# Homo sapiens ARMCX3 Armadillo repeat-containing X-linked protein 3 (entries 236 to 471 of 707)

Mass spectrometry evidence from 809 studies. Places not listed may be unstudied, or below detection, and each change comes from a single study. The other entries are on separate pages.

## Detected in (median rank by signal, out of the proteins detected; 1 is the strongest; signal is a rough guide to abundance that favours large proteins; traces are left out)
- BT40 cells — #2400 of 4600 (1 study)
- peripheral blood mononuclear cells — #2700 of 6100 (4 studies, 2400 to 2800)
- kidney organoids — #2300 of 4200 (1 study)
- induced pluripotent stem cells — #3100 of 7800 (11 studies, middle half 2900 to 3800)
- kidney — #2500 of 5200 (2 studies, 2300 to 2700)
- NT2-D1 cells — #2400 of 4800 (1 study)
- KCNR cells — #3300 of 8700 (1 study)
- BLM cells — #3100 of 7700 (1 study)
- U251 cells — #2600 of 5400 (3 studies, 2500 to 2900)
- ovarian tumor — #3000 of 7300 (3 studies, 2700 to 4000)
- colon mucosa — #2500 of 4900 (1 study)
- A549 cells — #3000 of 7300 (17 studies, middle half 2800 to 3400)
- A549 cells (Homo sapiens with Influenza A virus) — #3300 of 8800 (2 studies, 3200 to 3500)
- HMC3 cells — #3200 of 8100 (2 studies, 2900 to 3500)
- HepG2 cells — #2800 of 6200 (19 studies, middle half 2300 to 3000)
- teratoma — #2100 of 3400 (1 study)
- embryonic stem cells — #3000 of 7200 (5 studies, 2400 to 4000)
- DU145 cells — #2800 of 6200 (2 studies, 2100 to 3500)
- A549 cells (Homo sapiens with Simian adenovirus Y25 with Severe acute respiratory syndrome coronavirus 2) — #2900 of 6400 (1 study)
- cultured adipocytes — #2800 of 6000 (1 study)
- BJ-5ta cells — #2900 of 6400 (1 study)
- lung tumor — #2700 of 5700 (4 studies, 2200 to 3900)
- MCF-7 cells — #3000 of 6700 (16 studies, middle half 2300 to 3200)
- iPSC-derived macrophages — #3100 of 7200 (2 studies, 3000 to 3100)
- adrenal gland — #3000 of 6900 (2 studies, 2100 to 3900)
- Hs 578T cells — #2700 of 5800 (1 study)
- premotor cortex — #2200 of 3700 (1 study)
- MCF7-TR cells — #2000 of 3100 (1 study)
- iPSC-derived microglia — #2900 of 6500 (3 studies, 1200 to 3200)
- Hs 766T cells — #1900 of 2700 (1 study)
- Caco-2 cells (Homo sapiens with Severe acute respiratory syndrome coronavirus 2) — #2600 of 5200 (3 studies, 1900 to 2800)
- OCI-Ly1 cells — #3200 of 7900 (1 study)
- cerebral cortex — #2700 of 5500 (4 studies, 2400 to 3100)
- jejunal mucosa — #2900 of 6400 (1 study)
- SNU-387 cells — #2900 of 6300 (2 studies, 2700 to 3000)
- imBMEP-A cells — #2200 of 3500 (1 study)
- hTERT RPE-1 cells — #3200 of 7800 (2 studies, 2600 to 3800)
- SW620 cells — #3000 of 6800 (3 studies, 2600 to 3700)
- HEK293A cells — #2400 of 4400 (1 study)
- iPSC-derived cardioids — #2500 of 4600 (1 study)
- A549 cells (Homo sapiens with Human adenovirus C serotype 5) — #2700 of 5600 (1 study)
- podocytes — #2000 of 2900 (1 study)
- cancer cell lines — #3100 of 6900 (2 studies, 2300 to 3800)
- MIA PaCa-2 cells — #2900 of 6100 (9 studies, middle half 2500 to 3100)
- A2780 cells — #3200 of 7300 (3 studies, 1200 to 4000)
- C-28/I2 cells — #2300 of 3800 (1 study)
- LS180 cells — #3900 of 11000 (1 study)
- NCI-H2030 cells — #2800 of 5600 (2 studies, 2200 to 3400)
- cardiac organoids — #2700 of 5200 (2 studies, 1800 to 3600)
- UM-UC-3 cells — #2100 of 3100 (1 study)
- DKFZ-BT40 cells — #2800 of 5600 (1 study)
- microglia — #3200 of 7200 (1 study)
- primary hepatocytes — #2700 of 5400 (2 studies, 2600 to 2800)
- MelJuSo cells — #3000 of 6700 (1 study)
- MV4-11 cells — #3100 of 7000 (4 studies, 2400 to 3700)
- kidney cortex — #2900 of 6200 (1 study)
- Ramos cells — #3000 of 6600 (1 study)
- myoblasts (Homo sapiens with Zika virus) — #2100 of 3300 (1 study)
- brain microvascular endothelial cells — #2700 of 5100 (4 studies, 2100 to 3500)
- MAST109 cells — #3500 of 8700 (1 study)
- hippocampus — #2500 of 4500 (2 studies, 2300 to 2700)
- intestinal organoid monolayers (Homo sapiens with microbial community) — #3000 of 6300 (1 study)
- RCC4 cells — #3000 of 6300 (1 study)
- thyroid gland — #2400 of 4100 (2 studies, 2200 to 2600)
- KBM-7 cells — #3300 of 7500 (1 study)
- myoblasts — #2200 of 3400 (1 study)
- HEK293 cells — #3200 of 7100 (26 studies, middle half 2300 to 3900)
- leukemic stem/progenitor cells — #3300 of 7800 (1 study)
- AC16 cells (Homo sapiens with Severe acute respiratory syndrome coronavirus 2) — #2500 of 4400 (1 study)
- ARPE-19 cells — #3100 of 6600 (2 studies, 2500 to 3700)
- bronchial epithelial cells (Homo sapiens with Severe acute respiratory syndrome-related coronavirus) — #2800 of 5400 (1 study)
- lung adenocarcinoma cells — #3200 of 7100 (2 studies, 2800 to 3600)
- NCI-H1568 cells — #3200 of 7200 (1 study)
- bronchial epithelial cells (Homo sapiens with Severe acute respiratory syndrome coronavirus 2) — #2800 of 5400 (1 study)
- embryoid bodies — #3300 of 7200 (1 study)
- stem cell-derived islets — #2600 of 4700 (1 study)
- keratinocytes — #2600 of 4400 (2 studies, 2500 to 2600)
- HEK293T cells — #3100 of 6400 (26 studies, middle half 2600 to 3600)
- mobilized peripheral blood CD34+ cells — #3500 of 8300 (1 study)
- SH-SY5Y cells — #3500 of 8000 (10 studies, middle half 2800 to 3600)
- limbal epithelial stem cells — #2500 of 4100 (1 study)
- SK-MEL-2 cells — #3100 of 6600 (1 study)
- skeletal muscle — #2600 of 4400 (2 studies, 2000 to 3200)
- SU.86.86 cells — #3500 of 7900 (1 study)
- COR-L24 cells — #3600 of 8500 (1 study)
- pleura — #2900 of 5500 (1 study)
- HCC1937 cells — #2500 of 4100 (1 study)
- Calu-3 cells — #3400 of 7400 (2 studies, 2200 to 4500)
- BT-20 cells — #3000 of 6000 (2 studies, 2200 to 3900)
- Mast97 cells — #3700 of 8700 (1 study)
- hepatic progenitor cells — #2300 of 3400 (1 study)
- OMM2.5 cells — #2300 of 3400 (1 study)
- gastric cancer cell lines — #3400 of 7500 (1 study)
- SK-HEP-1 cells — #2400 of 3600 (1 study)
- Kasumi-1 cells — #2900 of 5200 (2 studies, 2400 to 3400)
- SW480 and SW620 cells — #2400 of 3700 (1 study)
- THP-1 macrophages — #2900 of 5200 (4 studies, 2200 to 3700)
- adipocytes — #2400 of 3700 (2 studies, 2100 to 2800)
- Merkel cell carcinoma xenograft tumor (Homo sapiens with Mus musculus) — #4100 of 11000 (1 study)
- entorhinal cortex — #2800 of 4800 (1 study)
- midbrain organoids — #3200 of 6300 (1 study)
- SK-N-BE(2)-C cells — #2800 of 4700 (1 study)
- organotypic epidermis — #3300 of 6700 (1 study)
- Huh7 cells (Homo sapiens with MERS coronavirus) — #3300 of 6900 (1 study)
- HPAC cells — #3200 of 6100 (1 study)
- monocyte-derived macrophages — #3100 of 5800 (5 studies, 2500 to 3500)
- SK-N-BE(2) cells — #3300 of 6600 (2 studies, 3000 to 3500)
- NIH:OVCAR-3 cells — #2800 of 4900 (1 study)
- SW1463 cells — #3800 of 8600 (1 study)
- SiHa cells (Homo sapiens with Human papillomavirus type 16) — #2500 of 3900 (1 study)
- KMS-34 cells — #2800 of 4700 (1 study)
- HSMM-C3 cells — #2600 of 4100 (1 study)
- SUM159PT cells — #3200 of 6000 (4 studies, 2000 to 4100)
- N/TERT keratinocytes — #2800 of 4700 (1 study)
- giant cell tumor of bone cells — #3400 of 7000 (1 study)
- retinal pigment epithelium — #3500 of 7100 (1 study)
- ERα-CALUX cells — #2800 of 4700 (1 study)
- LM2 cells — #3500 of 7400 (1 study)
- osteosarcoma cells — #3500 of 7100 (1 study)
- SW1990 cells — #3500 of 7000 (1 study)
- A549-ACE2 cells — #3100 of 5700 (2 studies, 2900 to 3300)
- bronchial epithelial cells — #2800 of 4600 (2 studies, 2600 to 3000)
- coronary artery endothelial cells — #2900 of 4800 (2 studies, 2800 to 2900)
- OE33 cells — #3100 of 5500 (1 study)
- pancreatic tumor — #3800 of 8200 (2 studies, 3400 to 4100)
- NLF cells — #2500 of 3600 (1 study)
- SK-MEL-239 cells — #2900 of 4700 (1 study)
- PL-21 cells — #3200 of 5700 (1 study)
- left ventricle — #3400 of 6700 (2 studies, 3100 to 3800)
- white matter — #3500 of 6900 (1 study)
- SIG-M5 cells — #3200 of 5800 (1 study)
- ovarian carcinoma — #2800 of 4400 (1 study)
- iPSC-derived cortical neurons — #3100 of 5500 (2 studies, 3000 to 3200)
- MEG-01 cells — #3600 of 7300 (2 studies, 3400 to 3800)
- HL-60 cells — #3200 of 5600 (2 studies, 2900 to 3400)
- brainstem — #2700 of 4000 (1 study)
- A375R cells — #3200 of 5600 (1 study)
- LNCaP AI cells — #3500 of 6700 (1 study)
- T cells — #3000 of 4800 (4 studies, 2400 to 3500)
- CD4+ CAR-T cells — #3100 of 5100 (1 study)
- HK-2 cells (Homo sapiens with Severe acute respiratory syndrome coronavirus 2) — #2800 of 4300 (1 study)
- UT-7 cells — #3300 of 5900 (1 study)
- CD8+ CAR-T cells — #3400 of 6400 (1 study)
- T-REx-293 cells — #4100 of 8900 (1 study)
- prefrontal cortex — #4000 of 8500 (1 study)
- BT-474 cells — #3800 of 7700 (2 studies, 2900 to 4700)
- jejunal enteroids — #3500 of 6700 (1 study)
- kidney tubules — #3000 of 5000 (1 study)
- prostate cancer organoids — #3600 of 7100 (1 study)
- A549-ACE2 cells (Homo sapiens with Severe acute respiratory syndrome coronavirus 2) — #3300 of 5700 (2 studies, 3000 to 3600)
- prostate cancer cells — #3600 of 7100 (3 studies, 830 to 4000)
- 451Lu cells — #2700 of 4000 (1 study)
- colon — #3200 of 5600 (2 studies, 2600 to 3900)
- Capan-2 cells — #3100 of 4900 (1 study)
- RPMI-8226 cells — #3400 of 6200 (2 studies, 3100 to 3700)
- Mono-Mac-6 cells — #3400 of 6000 (1 study)
- acute myeloid leukemia cells — #2900 of 4300 (1 study)
- metastatic pancreatic ductal adenocarcinoma tumor — #3700 of 7000 (1 study)
- 1321N1 cells — #4600 of 11000 (1 study)
- HCT116 cells — #3500 of 6300 (19 studies, middle half 2900 to 3900)
- A549-hACE2 cells — #3600 of 6700 (1 study)
- Jurkat cells — #3900 of 7600 (6 studies, 3700 to 4400)
- AMO-1 cells — #3200 of 5300 (1 study)
- dental pulp stem cells — #2900 of 4400 (1 study)
- pluripotent stem cells — #3300 of 5600 (1 study)
- MFM223 and MDA-MB-231 cells — #3700 of 6900 (1 study)
- peripheral blood leukemia cells — #3300 of 5600 (2 studies, 3200 to 3400)
- liver spheroids — #3400 of 5900 (1 study)
- Panc-1 cells — #3600 of 6600 (3 studies, 2800 to 4600)
- A375 cells — #3700 of 7000 (6 studies, 3300 to 4500)
- SK-N-BE(2) cells (Homo sapiens with Human alphaherpesvirus 3) — #3400 of 5600 (1 study)
- HaCaT cells — #4300 of 9000 (2 studies, 3500 to 5000)
- heart left ventricle — #3700 of 6800 (2 studies, 3300 to 4200)
- MM6 cells — #3500 of 5900 (1 study)
- KG-1a cells — #3500 of 6000 (1 study)
- breast — #3700 of 6600 (2 studies, 3300 to 4000)
- H460 cells — #3700 of 6500 (1 study)
- THP-1 cells (Homo sapiens with Semliki Forest virus) — #3200 of 4900 (1 study)
- HPNE cells — #3200 of 4900 (1 study)
- melanoma — #3900 of 7400 (2 studies, 3800 to 4000)
- carotid atherosclerotic plaque — #3000 of 4400 (1 study)
- A549-hACE2 cells (Homo sapiens with Severe acute respiratory syndrome coronavirus 2) — #3700 of 6700 (1 study)
- A431 cells — #4100 of 8000 (2 studies, 3300 to 4900)
- SNU-C5 cells (Homo sapiens with Escherichia coli) — #4400 of 9100 (1 study)
- peripheral blood AML blasts — #3400 of 5500 (1 study)
- A1847 cells — #3100 of 4400 (1 study)
- SD-1 cells — #3500 of 5700 (1 study)
- PEO1 cells — #3700 of 6300 (1 study)
- HPAF-II cells — #3200 of 4900 (1 study)
- SET-2 cells — #3600 of 5900 (1 study)
- HEK293 Flp-In cells — #4300 of 8400 (1 study)
- DAOY cells — #3600 of 5900 (2 studies, 2800 to 4400)
- H4 cells — #3400 of 5100 (1 study)
- HUVEC-CS cells — #3600 of 5900 (1 study)
- luminal progenitor cells — #3600 of 5800 (1 study)
- AML cells — #3800 of 6300 (2 studies, 3000 to 4500)
- OCI-AML3 cells — #3700 of 6000 (1 study)
- tonsil — #3400 of 5000 (1 study)
- K562 cells — #4000 of 6900 (14 studies, middle half 3200 to 4100)
- H1299 cells — #4100 of 7500 (2 studies, 3800 to 4500)
- SNU-C5 cells — #4300 of 8000 (1 study)
- SKM-1 cells — #3700 of 6000 (1 study)
- tumor pericytes — #3600 of 5600 (1 study)
- DLD-1 cells — #4600 of 8900 (3 studies, 2100 to 4700)
- thoracic aorta — #4000 of 6800 (1 study)
- JJN-3 cells — #4400 of 8400 (1 study)
- myocardium — #3700 of 6000 (1 study)
- colon cancer cells — #3800 of 6100 (1 study)
- Calu-3 cells (Homo sapiens with Severe acute respiratory syndrome coronavirus 2) — #4200 of 7400 (3 studies, 2500 to 4500)
- EBC-1 cells — #4100 of 7100 (1 study)
- GP2d cells — #4000 of 6700 (1 study)
- Panc 10.05 cells — #3600 of 5500 (1 study)
- CD34+ hematopoietic stem/progenitor cells — #4100 of 7000 (1 study)
- skin tumor — #4000 of 6500 (1 study)
- THP-1 cells — #3500 of 5100 (7 studies, 2300 to 4700)
- kidney tubulointerstitium — #4100 of 6800 (1 study)
- LP-1 cells — #4500 of 8100 (1 study)
- MD55A3 cells — #4300 of 7700 (1 study)
- RS4;11 cells — #3800 of 5800 (1 study)
- brain organoids (Homo sapiens with Oropouche virus) — #3600 of 5200 (1 study)
- LS1034 cells — #4400 of 7900 (1 study)
- Ewing sarcoma cells — #4300 of 7300 (1 study)
- EGI-1 cells — #3800 of 5800 (1 study)
- NALM-6 cells — #4600 of 8100 (1 study)
- iPSC-derived midbrain progenitor cells — #4100 of 6700 (1 study)
- urothelial cells — #4400 of 7500 (1 study)
- MOLT-4 cells — #3800 of 5600 (2 studies, 3500 to 4100)
- 2-cell embryo — #4000 of 6100 (1 study)
- colon goblet cells — #4200 of 6800 (1 study)
- HEL92.1.7 cells — #4000 of 5800 (1 study)
- hESC-derived organoids — #4400 of 7200 (1 study)
- OVCAR-8 cells — #4300 of 6600 (1 study)
- OCI-AML5 cells — #4100 of 5900 (1 study)
- OCI-AML2 cells — #4200 of 6100 (1 study)
- urothelial cells (Homo sapiens with BK polyomavirus) — #4600 of 7500 (1 study)
- sperm — #4400 of 6800 (2 studies, 3200 to 5700)